Title: Drosophila melanogaster Uncharacterized protein, isoform A (Dmel\CG1532)

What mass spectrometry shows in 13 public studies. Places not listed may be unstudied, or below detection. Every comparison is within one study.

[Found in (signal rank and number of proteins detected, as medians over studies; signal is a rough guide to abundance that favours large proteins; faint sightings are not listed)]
- larva; rank 420 of 5100 (2 studies, 390 to 460)
- midgut; rank 290 of 1900 (2 studies, 130 to 450)
- prepupa; rank 760 of 6900 (1 study)
- whole body; rank 700 of 4300 (2 studies, 670 to 740)
- embryo; rank 440 of 1600 (1 study)
- testis; rank 850 of 5700 (1 study)
- S2 cells (Drosophila melanogaster with Cricket paralysis virus); rank 710 of 1400 (1 study)
- S2 cells; rank 720 of 1400 (1 study)
- head; rank 1400 of 5100 (2 studies, 1000 to 1800)
- flight muscle; rank 1500 of 2200 (1 study)

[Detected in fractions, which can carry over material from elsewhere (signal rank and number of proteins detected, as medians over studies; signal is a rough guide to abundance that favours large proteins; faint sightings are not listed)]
- L2-4 cells, cytoplasm; rank 360 of 3300 (1 study)
- L2-4 cells, membranes; rank 640 of 3900 (1 study)
- L2-4 cells, soluble nuclear extract; rank 810 of 3800 (1 study)
- L2-4 cells, chromatin; rank 780 of 3400 (1 study)

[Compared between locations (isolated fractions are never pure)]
- jump muscle vs flight muscle, in Drosophila melanogaster: 2× lower (n=2)